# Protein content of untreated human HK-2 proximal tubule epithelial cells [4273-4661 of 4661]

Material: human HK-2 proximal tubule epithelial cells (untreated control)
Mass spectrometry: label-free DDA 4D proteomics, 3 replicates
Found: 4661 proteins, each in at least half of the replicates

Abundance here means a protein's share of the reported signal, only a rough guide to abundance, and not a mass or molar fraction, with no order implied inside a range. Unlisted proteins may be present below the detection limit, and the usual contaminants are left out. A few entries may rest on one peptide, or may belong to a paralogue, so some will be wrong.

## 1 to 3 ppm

| Gene | Accession | Name |
| --- | --- | --- |
| C17orf75 | Q9HAS0 | Protein Njmu-R1 |
| CLCC1 | Q96S66 | Chloride channel CLIC-like protein 1 |
| DUS2 | Q9NX74 | tRNA-dihydrouridine(20) synthase [NAD(P)+]-like |
| DUSP12 | Q9UNI6 | Dual specificity protein phosphatase 12 |
| FMNL1 | O95466 | Formin-like protein 1 |
| GCC1 | Q96CN9 | GRIP and coiled-coil domain-containing protein 1 |
| INTS1 | Q8N201 | Integrator complex subunit 1 |
| MIGA1 | Q8NAN2 | Mitoguardin 1 |
| MRS2 | Q9HD23 | Magnesium transporter MRS2 homolog, mitochondrial |
| MTO1 | Q9Y2Z2 | 5-taurinomethyluridine-[tRNA] synthase subunit MTO1, mitochondrial |
| NEDD4 | P46934 | E3 ubiquitin-protein ligase NEDD4 |
| OAS3 | Q9Y6K5 | 2'-5'-oligoadenylate synthase 3 |
| PANX1 | Q96RD7 | Pannexin-1 |
| PAXBP1 | Q9Y5B6 | PAX3- and PAX7-binding protein 1 |
| PUS7 | Q96PZ0 | Pseudouridylate synthase 7 homolog |
| RRM2B | Q7LG56 | Ribonucleoside-diphosphate reductase subunit M2 B |
| RSBN1 | Q5VWQ0 | Lysine-specific demethylase 9 |
| SELENBP1 | Q13228 | Methanethiol oxidase |
| SLC12A4 | Q9UP95 | Solute carrier family 12 member 4 |
| SLC39A6 | Q13433 | Zinc transporter ZIP6 |
| SLC9A6 | Q92581 | Sodium/hydrogen exchanger 6 |
| SMAD9 | O15198 | Mothers against decapentaplegic homolog 9 |
| SULT1A1 | P50225 | Sulfotransferase 1A1 |
| TCEA3 | O75764 | Transcription elongation factor A protein 3 |
| TOX2 | Q96NM4 | TOX high mobility group box family member 2 |
| TOX3 | O15405 | TOX high mobility group box family member 3 |
| USE1 | Q9NZ43 | Vesicle transport protein USE1 |
| USP33 | Q8TEY7 | Ubiquitin carboxyl-terminal hydrolase 33 |

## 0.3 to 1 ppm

| Gene | Accession | Protein name |
| --- | --- | --- |
| AASDHPPT | Q9NRN7 | L-aminoadipate-semialdehyde dehydrogenase-phosphopantetheinyl transferase |
| ABCB4 | P21439 | Phosphatidylcholine translocator ABCB4 |
| ABCB6 | Q9NP58 | ATP-binding cassette sub-family B member 6 |
| ABLIM3 | O94929 | Actin-binding LIM protein 3 |
| ACACA | Q13085 | Acetyl-CoA carboxylase 1 |
| ACSS2 | Q9NR19 | Acetyl-coenzyme A synthetase, cytoplasmic |
| ACSS3 | Q9H6R3 | Acyl-CoA synthetase short-chain family member 3, mitochondrial |
| ACTR5 | Q9H9F9 | Actin-related protein 5 |
| ADCY6 | O43306 | Adenylate cyclase type 6 |
| AGL | P35573 | Glycogen debranching enzyme |
| AKAP1 | Q92667 | A-kinase anchor protein 1, mitochondrial |
| ALG8 | Q9BVK2 | Dolichyl pyrophosphate Glc1Man9GlcNAc2 alpha-1,3-glucosyltransferase |
| ANAPC4 | Q9UJX5 | Anaphase-promoting complex subunit 4 |
| ANAPC5 | Q9UJX4 | Anaphase-promoting complex subunit 5 |
| ANKHD1-EIF4EBP3 | 404734 | ANKHD1-EIF4EBP3 readthrough |
| ANKRD40 | Q6AI12 | Ankyrin repeat domain-containing protein 40 |
| AP5Z1 | O43299 | AP-5 complex subunit zeta-1 |
| ARHGEF1 | Q92888 | Rho guanine nucleotide exchange factor 1 |
| ARHGEF10 | O15013 | Rho guanine nucleotide exchange factor 10 |
| ARID2 | Q68CP9 | AT-rich interactive domain-containing protein 2 |
| ARIH1 | Q9Y4X5 | E3 ubiquitin-protein ligase ARIH1 |
| ARMC8 | Q8IUR7 | Armadillo repeat-containing protein 8 |
| ARMCX2 | Q7L311 | Armadillo repeat-containing X-linked protein 2 |
| ASAP2 | O43150 | Arf-GAP with SH3 domain, ANK repeat and PH domain-containing protein 2 |
| ASCC2 | Q9H1I8 | Activating signal cointegrator 1 complex subunit 2 |
| ASL | P04424 | Argininosuccinate lyase |
| ASMTL | O95671 | Probable bifunctional dTTP/UTP pyrophosphatase/methyltransferase protein |
| ATG16L1 | Q676U5 | Autophagy-related protein 16-1 |
| AURKC | Q9UQB9 | Aurora kinase C |
| BABAM2 | Q9NXR7 | BRISC and BRCA1-A complex member 2 |
| BICC1 | Q9H694 | Protein bicaudal C homolog 1 |
| BMP2K | Q9NSY1 | BMP-2-inducible protein kinase |
| BRD2 | P25440 | Bromodomain-containing protein 2 |
| C2CD5 | Q86YS7 | C2 domain-containing protein 5 |
| C2orf69 | Q8N8R5 | Mitochondrial protein C2orf69 |
| CACTIN | Q8WUQ7 | Splicing factor Cactin |
| CASTOR1 | Q8WTX7 | Cytosolic arginine sensor for mTORC1 subunit 1 |
| CASTOR2 | A6NHX0 | Cytosolic arginine sensor for mTORC1 subunit 2 |
| CBX6 | O95503 | Chromobox protein homolog 6 |
| CBX8 | Q9HC52 | Chromobox protein homolog 8 |
| CCNH | P51946 | Cyclin-H |
| CDC23 | Q9UJX2 | Cell division cycle protein 23 homolog |
| CDC27 | P30260 | Cell division cycle protein 27 homolog |
| CDC42BPA | Q5VT25 | Serine/threonine-protein kinase MRCK alpha |
| CEP131 | Q9UPN4 | Centrosomal protein of 131 kDa |
| CHD1L | Q86WJ1 | Chromodomain-helicase-DNA-binding protein 1-like |
| CKMT1A | P12532 | Creatine kinase U-type, mitochondrial |
| CLASP2 | O75122 | CLIP-associating protein 2 |
| CNOT10 | Q9H9A5 | CCR4-NOT transcription complex subunit 10 |
| CNTNAP1 | P78357 | Contactin-associated protein 1 |
| COL16A1 | Q07092 | Collagen alpha-1(XVI) chain |
| COL28A1 | Q2UY09 | Collagen alpha-1(XXVIII) chain |
| COQ8A | Q8NI60 | Atypical kinase COQ8A, mitochondrial |
| CPNE4 | Q96A23 | Copine-4 |
| CPNE6 | O95741 | Copine-6 |
| CPNE7 | Q9UBL6 | Copine-7 |
| CREBBP | Q92793 | CREB-binding protein |
| CTPS2 | Q9NRF8 | CTP synthase 2 |
| CWC25 | Q9NXE8 | Pre-mRNA-splicing factor CWC25 homolog |
| DCAF12L1 | Q5VU92 | DDB1- and CUL4-associated factor 12-like protein 1 |
| DCAF12L2 | Q5VW00 | DDB1- and CUL4-associated factor 12-like protein 2 |
| DDR1 | Q08345 | Epithelial discoidin domain-containing receptor 1 |
| DDX51 | Q8N8A6 | ATP-dependent RNA helicase DDX51 |
| DHX8 | Q14562 | ATP-dependent RNA helicase DHX8 |
| DOCK10 | Q96BY6 | Dedicator of cytokinesis protein 10 |
| DOCK9 | Q9BZ29 | Dedicator of cytokinesis protein 9 |
| DSN1 | Q9H410 | Kinetochore-associated protein DSN1 homolog |
| DST | Q03001 | Dystonin |
| DTNB | O60941 | Dystrobrevin beta |
| DTX3L | Q8TDB6 | E3 ubiquitin-protein ligase DTX3L |
| EHBP1L1 | Q8N3D4 | EH domain-binding protein 1-like protein 1 |
| EIF4ENIF1 | Q9NRA8 | Eukaryotic translation initiation factor 4E transporter |
| ELF2 | Q15723 | ETS-related transcription factor Elf-2 |
| ELP2 | Q6IA86 | Elongator complex protein 2 |
| ENPEP | Q07075 | Glutamyl aminopeptidase |
| EP400 | Q96L91 | E1A-binding protein p400 |
| EPN2 | O95208 | Epsin-2 |
| ERCC2 | P18074 | General transcription and DNA repair factor IIH helicase subunit XPD |
| ERMARD | Q5T6L9 | Endoplasmic reticulum membrane-associated RNA degradation protein |
| ESS2 | Q96DF8 | Splicing factor ESS-2 homolog |
| EXT2 | Q93063 | Exostosin-2 |
| FAM114A2 | Q9NRY5 | Protein FAM114A2 |
| FARS2 | O95363 | Phenylalanine--tRNA ligase, mitochondrial |
| FBN1 | P35555 | Fibrillin-1 |
| FGD4 | Q96M96 | FYVE, RhoGEF and PH domain-containing protein 4 |
| FHOD1 | Q9Y613 | FH1/FH2 domain-containing protein 1 |
| GALNS | P34059 | N-acetylgalactosamine-6-sulfatase |
| GALNT6 | Q8NCL4 | Polypeptide N-acetylgalactosaminyltransferase 6 |
| GATM | P50440 | Glycine amidinotransferase, mitochondrial |
| GBP1 | P32455 | Guanylate-binding protein 1 |
| GBP2 | P32456 | Guanylate-binding protein 2 |
| GBP3 | Q9H0R5 | Guanylate-binding protein 3 |
| GCLC | P48506 | Glutamate--cysteine ligase catalytic subunit |
| GGCX | P38435 | Vitamin K-dependent gamma-carboxylase |
| GIT2 | Q14161 | ARF GTPase-activating protein GIT2 |
| GK | P32189 | Glycerol kinase |
| GLB1L2 | Q8IW92 | Beta-galactosidase-1-like protein 2 |
| GPAM | Q9HCL2 | Glycerol-3-phosphate acyltransferase 1, mitochondrial |
| GPN3 | Q9UHW5 | GPN-loop GTPase 3 |
| HABP4 | Q5JVS0 | Intracellular hyaluronan-binding protein 4 |
| HEATR3 | Q7Z4Q2 | HEAT repeat-containing protein 3 |
| HGH1 | Q9BTY7 | Protein HGH1 homolog |
| HOOK3 | Q86VS8 | Protein Hook homolog 3 |
| HTT | P42858 | Huntingtin |
| IFIT1B | Q5T764 | Protein IFIT1 homolog B |
| IGFBP4 | P22692 | Insulin-like growth factor-binding protein 4 |
| IKBKG | Q9Y6K9 | NF-kappa-B essential modulator |
| ILKAP | Q9H0C8 | Integrin-linked kinase-associated serine/threonine phosphatase 2C |
| INCENP | Q9NQS7 | Inner centromere protein |
| INPP4B | O15327 | Inositol polyphosphate 4-phosphatase type II |
| INTS14 | Q96SY0 | Integrator complex subunit 14 |
| INTS4 | Q96HW7 | Integrator complex subunit 4 |
| INTS6 | Q9UL03 | Integrator complex subunit 6 |
| INTS7 | Q9NVH2 | Integrator complex subunit 7 |
| IPO11 | Q9UI26 | Importin-11 |
| ITGA2 | P17301 | Integrin alpha-2 |
| ITPRID2 | P28290 | Protein ITPRID2 |
| ITPRIP | Q8IWB1 | Inositol 1,4,5-trisphosphate receptor-interacting protein |
| KEAP1 | Q14145 | Kelch-like ECH-associated protein 1 |
| KIAA0319L | Q8IZA0 | Dyslexia-associated protein KIAA0319-like protein |
| KIF22 | Q14807 | Kinesin-like protein KIF22 |
| KIFC3 | Q9BVG8 | Kinesin-like protein KIFC3 |
| KLHL7 | Q8IXQ5 | Kelch-like protein 7 |
| KY | Q8NBH2 | Kyphoscoliosis peptidase |
| LAMB2 | P55268 | Laminin subunit beta-2 |
| LGALS8 | O00214 | Galectin-8 |
| LIG1 | P18858 | DNA ligase 1 |
| LIG3 | P49916 | DNA ligase 3 |
| LONRF2 | Q1L5Z9 | LON peptidase N-terminal domain and RING finger protein 2 |
| LRCH4 | O75427 | Leucine-rich repeat and calponin homology domain-containing protein 4 |
| LRIF1 | Q5T3J3 | Ligand-dependent nuclear receptor-interacting factor 1 |
| LRP10 | Q7Z4F1 | Low-density lipoprotein receptor-related protein 10 |
| LRRC42 | Q9Y546 | Leucine-rich repeat-containing protein 42 |
| LSR | Q86X29 | Lipolysis-stimulated lipoprotein receptor |
| MAGED1 | Q9Y5V3 | Melanoma-associated antigen D1 |
| MAP1LC3A | Q9H492 | Microtubule-associated protein 1 light chain 3 alpha |
| MAPK13 | O15264 | Mitogen-activated protein kinase 13 |
| MAPK8 | P45983 | Mitogen-activated protein kinase 8 |
| MED1 | Q15648 | Mediator of RNA polymerase II transcription subunit 1 |
| MED25 | Q71SY5 | Mediator of RNA polymerase II transcription subunit 25 |
| METTL13 | Q8N6R0 | eEF1A lysine and N-terminal methyltransferase |
| MFSD5 | Q6N075 | Molybdate-anion transporter |
| MICALL2 | Q8IY33 | MICAL-like protein 2 |
| MIER1 | Q8N108 | Mesoderm induction early response protein 1 |
| MINK1 | Q8N4C8 | Misshapen-like kinase 1 |
| MNT | Q99583 | Max-binding protein MNT |
| MOCS1 | Q9NZB8 | Molybdenum cofactor biosynthesis protein 1 |
| MOCS2 | 4338 | molybdenum cofactor synthesis 2 |
| MORC2 | Q9Y6X9 | ATPase MORC2 |
| MPDZ | O75970 | Multiple PDZ domain protein |
| MPP2 | Q14168 | MAGUK p55 subfamily member 2 |
| MTMR1 | Q13613 | Phosphatidylinositol-3-phosphate phosphatase MTMR1 |
| MTOR | P42345 | Serine/threonine-protein kinase mTOR |
| MYO1F | O00160 | Unconventional myosin-If |
| MYO6 | Q9UM54 | Unconventional myosin-VI |
| MYORG | Q6NSJ0 | Myogenesis-regulating glycosidase |
| NAA40 | Q86UY6 | N-alpha-acetyltransferase 40 |
| NAB1 | Q13506 | NGFI-A-binding protein 1 |
| NCOA6 | Q14686 | Nuclear receptor coactivator 6 |
| NEDD4L | Q96PU5 | E3 ubiquitin-protein ligase NEDD4-like |
| NFAT5 | O94916 | Nuclear factor of activated T-cells 5 |
| NHLRC2 | Q8NBF2 | NHL repeat-containing protein 2 |
| NIT1 | Q86X76 | Deaminated glutathione amidase |
| NKAP | Q8N5F7 | NF-kappa-B-activating protein |
| NLRX1 | Q86UT6 | NLR family member X1 |
| NOL4 | O94818 | Nucleolar protein 4 |
| NSD2 | O96028 | Histone-lysine N-methyltransferase NSD2 |
| NT5C1B-RDH14 | 100526794 | NT5C1B-RDH14 readthrough |
| OGFR | Q9NZT2 | Opioid growth factor receptor |
| OTUD4 | Q01804 | OTU domain-containing protein 4 |
| P4HTM | Q9NXG6 | Transmembrane prolyl 4-hydroxylase |
| PAPOLB | Q9NRJ5 | Poly(A) polymerase beta |
| PAPOLG | Q9BWT3 | Poly(A) polymerase gamma |
| PARS2 | Q7L3T8 | Probable proline--tRNA ligase, mitochondrial |
| PAXIP1 | Q6ZW49 | PAX-interacting protein 1 |
| PBRM1 | Q86U86 | Protein polybromo-1 |
| PDK3 | Q15120 | [Pyruvate dehydrogenase (acetyl-transferring)] kinase isozyme 3, mitochondrial |
| PEX11B | O96011 | Peroxisomal membrane protein 11B |
| PIK3R4 | Q99570 | Phosphoinositide 3-kinase regulatory subunit 4 |
| PISD | Q9UG56 | Phosphatidylserine decarboxylase proenzyme, mitochondrial |
| PITPNM1 | O00562 | Membrane-associated phosphatidylinositol transfer protein 1 |
| PKP4 | Q99569 | Plakophilin-4 |
| PLBD2 | Q8NHP8 | Putative phospholipase B-like 2 |
| PLD1 | Q13393 | Phospholipase D1 |
| PLEKHA5 | Q9HAU0 | Pleckstrin homology domain-containing family A member 5 |
| PMF1 | Q6P1K2 | Polyamine-modulated factor 1 |
| PMF1-BGLAP | 100527963 | PMF1-BGLAP readthrough |
| PNPLA8 | Q9NP80 | Calcium-independent phospholipase A2-gamma |
| PODXL2 | Q9NZ53 | Podocalyxin-like protein 2 |
| POGLUT1 | Q8NBL1 | Protein O-glucosyltransferase 1 |
| POLA1 | P09884 | DNA polymerase alpha catalytic subunit |
| POLE | Q07864 | DNA polymerase epsilon catalytic subunit A |
| POLRMT | O00411 | DNA-directed RNA polymerase, mitochondrial |
| PPP1R9A | Q9ULJ8 | Neurabin-1 |
| PPP2R2D | Q66LE6 | Serine/threonine-protein phosphatase 2A 55 kDa regulatory subunit B delta isoform |
| PPP2R5E | Q16537 | Serine/threonine-protein phosphatase 2A 56 kDa regulatory subunit epsilon isoform |
| PRKACB | P22694 | cAMP-dependent protein kinase catalytic subunit beta |
| PRR12 | Q9ULL5 | Proline-rich protein 12 |
| PTPN12 | Q05209 | Tyrosine-protein phosphatase non-receptor type 12 |
| PTPN13 | Q12923 | Tyrosine-protein phosphatase non-receptor type 13 |
| PTPN14 | Q15678 | Tyrosine-protein phosphatase non-receptor type 14 |
| PTPRD | P23468 | Receptor-type tyrosine-protein phosphatase delta |
| PTPRM | P28827 | Receptor-type tyrosine-protein phosphatase mu |
| PTPRS | Q13332 | Receptor-type tyrosine-protein phosphatase S |
| PXDN | Q92626 | Peroxidasin homolog |
| RAI1 | Q7Z5J4 | Retinoic acid-induced protein 1 |
| RALBP1 | Q15311 | RalA-binding protein 1 |
| RASA1 | P20936 | Ras GTPase-activating protein 1 |
| RHOT1 | Q8IXI2 | Mitochondrial Rho GTPase 1 |
| RIPK1 | Q13546 | Receptor-interacting serine/threonine-protein kinase 1 |
| RIPOR1 | Q6ZS17 | Rho family-interacting cell polarization regulator 1 |
| RMI1 | Q9H9A7 | RecQ-mediated genome instability protein 1 |
| RNF121 | Q9H920 | E3 ubiquitin ligase RNF121 |
| RNF213 | Q63HN8 | E3 ubiquitin-protein ligase RNF213 |
| ROCK1 | Q13464 | Rho-associated protein kinase 1 |
| RPTOR | Q8N122 | Regulatory-associated protein of mTOR |
| RRAGD | Q9NQL2 | Ras-related GTP-binding protein D |
| RREB1 | Q92766 | Ras-responsive element-binding protein 1 |
| RXRA | P19793 | Retinoic acid receptor RXR-alpha |
| RXRB | P28702 | Retinoic acid receptor RXR-beta |
| SBF1 | O95248 | Myotubularin-related protein 5 |
| SEC24A | O95486 | Protein transport protein Sec24A |
| SETDB1 | Q15047 | Histone-lysine N-methyltransferase SETDB1 |
| SHC2 | P98077 | SHC-transforming protein 2 |
| SLC12A5 | Q9H2X9 | Solute carrier family 12 member 5 |
| SLC12A9 | Q9BXP2 | Solute carrier family 12 member 9 |
| SLC25A14 | O95258 | Brain mitochondrial carrier protein 1 |
| SLC25A29 | Q8N8R3 | Mitochondrial basic amino acids transporter |
| SLC5A3 | P53794 | Sodium/myo-inositol cotransporter |
| SLC8A2 | Q9UPR5 | Sodium/calcium exchanger 2 |
| SLFN5 | Q08AF3 | Schlafen family member 5 |
| SLK | Q9H2G2 | STE20-like serine/threonine-protein kinase |
| SLMAP | Q14BN4 | Sarcolemmal membrane-associated protein |
| SNAP29 | O95721 | Synaptosomal-associated protein 29 |
| SNX18 | Q96RF0 | Sorting nexin-18 |
| SNX4 | O95219 | Sorting nexin-4 |
| SORBS1 | Q9BX66 | Sorbin and SH3 domain-containing protein 1 |
| SPIN2A | Q99865 | Spindlin-2A |
| SPINT1 | O43278 | Kunitz-type protease inhibitor 1 |
| SRCAP | Q6ZRS2 | Helicase SRCAP |
| SRGAP1 | Q7Z6B7 | SLIT-ROBO Rho GTPase-activating protein 1 |
| SRGAP2 | O75044 | SLIT-ROBO Rho GTPase-activating protein 2 |
| SRGAP2B | P0DMP2 | SLIT-ROBO Rho GTPase-activating protein 2B |
| SRGAP2C | P0DJJ0 | SLIT-ROBO Rho GTPase-activating protein 2C |
| SRPK2 | P78362 | SRSF protein kinase 2 |
| STK38 | Q15208 | Serine/threonine-protein kinase 38 |
| SULT1A3 | P0DMM9 | Sulfotransferase 1A3 |
| SUOX | P51687 | Sulfite oxidase, mitochondrial |
| SYNE1 | Q8NF91 | Nesprin-1 |
| SYNE2 | Q8WXH0 | Nesprin-2 |
| TACC3 | Q9Y6A5 | Transforming acidic coiled-coil-containing protein 3 |
| TADA1 | Q96BN2 | Transcriptional adapter 1 |
| TAF4 | O00268 | Transcription initiation factor TFIID subunit 4 |
| TAF4B | Q92750 | Transcription initiation factor TFIID subunit 4B |
| TAF8 | Q7Z7C8 | Transcription initiation factor TFIID subunit 8 |
| TAOK2 | Q9UL54 | Serine/threonine-protein kinase TAO2 |
| TAOK3 | Q9H2K8 | Serine/threonine-protein kinase TAO3 |
| TBCE | Q15813 | Tubulin-specific chaperone E |
| TERF2 | Q15554 | Telomeric repeat-binding factor 2 |
| THOP1 | P52888 | Thimet oligopeptidase |
| TLE2 | Q04725 | Transducin-like enhancer protein 2 |
| TLE3 | Q04726 | Transducin-like enhancer protein 3 |
| TMEM87B | Q96K49 | Transmembrane protein 87B |
| TP53BP2 | Q13625 | Apoptosis-stimulating of p53 protein 2 |
| TRIM56 | Q9BRZ2 | E3 ubiquitin-protein ligase TRIM56 |
| TRMT6 | Q9UJA5 | tRNA (adenine(58)-N(1))-methyltransferase non-catalytic subunit TRM6 |
| TSC22D4 | Q9Y3Q8 | TSC22 domain family protein 4 |
| TTC7A | Q9ULT0 | Tetratricopeptide repeat protein 7A |
| UBE2O | Q9C0C9 | (E3-independent) E2 ubiquitin-conjugating enzyme |
| UBLCP1 | Q8WVY7 | Ubiquitin-like domain-containing CTD phosphatase 1 |
| USP11 | P51784 | Ubiquitin carboxyl-terminal hydrolase 11 |
| USP13 | Q92995 | Ubiquitin carboxyl-terminal hydrolase 13 |
| USP28 | Q96RU2 | Ubiquitin carboxyl-terminal hydrolase 28 |
| USP36 | Q9P275 | Ubiquitin carboxyl-terminal hydrolase 36 |
| USP47 | Q96K76 | Ubiquitin carboxyl-terminal hydrolase 47 |
| VPS11 | Q9H270 | Vacuolar protein sorting-associated protein 11 homolog |
| VPS16 | Q9H269 | Vacuolar protein sorting-associated protein 16 homolog |
| VPS33A | Q96AX1 | Vacuolar protein sorting-associated protein 33A |
| VPS4A | Q9UN37 | Vacuolar protein sorting-associated protein 4A |
| WDR19 | Q8NEZ3 | WD repeat-containing protein 19 |
| WIPF2 | Q8TF74 | WAS/WASL-interacting protein family member 2 |
| WNK1 | Q9H4A3 | Serine/threonine-protein kinase WNK1 |
| XPO6 | Q96QU8 | Exportin-6 |
| XPO7 | Q9UIA9 | Exportin-7 |
| YEATS2 | Q9ULM3 | YEATS domain-containing protein 2 |
| YRDC | Q86U90 | Threonylcarbamoyl-AMP synthase |
| ZMYM2 | Q9UBW7 | Zinc finger MYM-type protein 2 |
| ZNF217 | O75362 | Zinc finger protein 217 |
| ZNF318 | Q5VUA4 | Zinc finger protein 318 |
| ZNF592 | Q92610 | Zinc finger protein 592 |
| ZNF830 | Q96NB3 | Zinc finger protein 830 |

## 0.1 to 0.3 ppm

| Gene name | Accession | Description |
| --- | --- | --- |
| ABCA1 | O95477 | Phospholipid-transporting ATPase ABCA1 |
| ADCY3 | O60266 | Adenylate cyclase type 3 |
| AFG2A | Q8NB90 | ATPase family gene 2 protein homolog A |
| ANKRD13D | Q6ZTN6 | Ankyrin repeat domain-containing protein 13D |
| ATP12A | P54707 | Potassium-transporting ATPase alpha chain 2 |
| ATR | Q13535 | Serine/threonine-protein kinase ATR |
| BBX | Q8WY36 | HMG box transcription factor BBX |
| BRAT1 | Q6PJG6 | Integrator complex assembly factor BRAT1 |
| CAMSAP2 | Q08AD1 | Calmodulin-regulated spectrin-associated protein 2 |
| CGNL1 | Q0VF96 | Cingulin-like protein 1 |
| CIT | O14578 | Citron Rho-interacting kinase |
| CPS1 | P31327 | Carbamoyl-phosphate synthase [ammonia], mitochondrial |
| EIF2AK3 | Q9NZJ5 | Eukaryotic translation initiation factor 2-alpha kinase 3 |
| EP300 | Q09472 | Histone acetyltransferase p300 |
| ERBB2 | P04626 | Receptor tyrosine-protein kinase erbB-2 |
| FPGS | Q05932 | Folylpolyglutamate synthase, mitochondrial |
| FTO | Q9C0B1 | Alpha-ketoglutarate-dependent dioxygenase FTO |
| HCFC2 | Q9Y5Z7 | Host cell factor 2 |
| HECTD1 | Q9ULT8 | E3 ubiquitin-protein ligase HECTD1 |
| HPS3 | Q969F9 | BLOC-2 complex member HPS3 |
| ITPR1 | Q14643 | Inositol 1,4,5-trisphosphate-gated calcium channel ITPR1 |
| ITPR2 | Q14571 | Inositol 1,4,5-trisphosphate-gated calcium channel ITPR2 |
| KDM5C | P41229 | Lysine-specific demethylase 5C |
| KDM5D | Q9BY66 | Lysine-specific demethylase 5D |
| KLC3 | Q6P597 | Kinesin light chain 3 |
| LRP6 | O75581 | Low-density lipoprotein receptor-related protein 6 |
| LTBP4 | Q8N2S1 | Latent-transforming growth factor beta-binding protein 4 |
| MMS22L | Q6ZRQ5 | Protein MMS22-like |
| NBEA | Q8NFP9 | Neurobeachin |
| NF1 | P21359 | Neurofibromin |
| PANK4 | Q9NVE7 | 4'-phosphopantetheine phosphatase |
| PATL1 | Q86TB9 | Protein PAT1 homolog 1 |
| PCM1 | Q15154 | Pericentriolar material 1 protein |
| PDK1 | Q15118 | [Pyruvate dehydrogenase (acetyl-transferring)] kinase isozyme 1, mitochondrial |
| PEX6 | Q13608 | Peroxisomal ATPase PEX6 |
| PIK3C2A | O00443 | Phosphatidylinositol 4-phosphate 3-kinase C2 domain-containing subunit alpha |
| PLEKHA7 | Q6IQ23 | Pleckstrin homology domain-containing family A member 7 |
| PLEKHG4 | Q58EX7 | Puratrophin-1 |
| PPP2R3A | Q06190 | Serine/threonine-protein phosphatase 2A regulatory subunit B'' subunit alpha |
| PRAG1 | Q86YV5 | Inactive tyrosine-protein kinase PRAG1 |
| PRKCB | P05771 | Protein kinase C beta type |
| PRKCG | P05129 | Protein kinase C gamma type |
| PTPN23 | Q9H3S7 | Tyrosine-protein phosphatase non-receptor type 23 |
| RASA3 | Q14644 | Ras GTPase-activating protein 3 |
| SH3PXD2B | A1X283 | SH3 and PX domain-containing protein 2B |
| SLC4A7 | Q9Y6M7 | Sodium bicarbonate cotransporter 3 |
| STAT2 | P52630 | Signal transducer and activator of transcription 2 |
| SUCO | Q9UBS9 | SUN domain-containing ossification factor |
| TDRD7 | Q8NHU6 | Tudor domain-containing protein 7 |
| THBS2 | P35442 | Thrombospondin-2 |
| TONSL | Q96HA7 | Tonsoku-like protein |
| TOPBP1 | Q92547 | DNA topoisomerase 2-binding protein 1 |
| TRIM24 | O15164 | Transcription intermediary factor 1-alpha |
| TTC17 | Q96AE7 | Tetratricopeptide repeat protein 17 |
| UBASH3B | Q8TF42 | Ubiquitin-associated and SH3 domain-containing protein B |
| UBE3C | Q15386 | Ubiquitin-protein ligase E3C |
| UBQLN3 | Q9H347 | Ubiquilin-3 |
| ZNF462 | Q96JM2 | Zinc finger protein 462 |

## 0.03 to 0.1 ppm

| Gene name | Protein id | Description |
| --- | --- | --- |
| ANAPC1 | Q9H1A4 | Anaphase-promoting complex subunit 1 |
| ANK2 | Q01484 | Ankyrin-2 |
| ARHGAP21 | Q5T5U3 | Rho GTPase-activating protein 21 |
| KIAA1217 | Q5T5P2 | Sickle tail protein homolog |
| KIF16B | Q96L93 | Kinesin-like protein KIF16B |
| KIF1C | O43896 | Kinesin-like protein KIF1C |
| MORC1 | Q86VD1 | MORC family CW-type zinc finger protein 1 |
| NBEAL1 | Q6ZS30 | Neurobeachin-like protein 1 |
| TTN | Q8WZ42 | Titin |

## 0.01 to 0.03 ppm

| Gene | Protein id | Protein name |
| --- | --- | --- |
| KIF13A | Q9H1H9 | Kinesin-like protein KIF13A |
| KIF13B | Q9NQT8 | Kinesin-like protein KIF13B |
| STARD9 | Q9P2P6 | StAR-related lipid transfer protein 9 |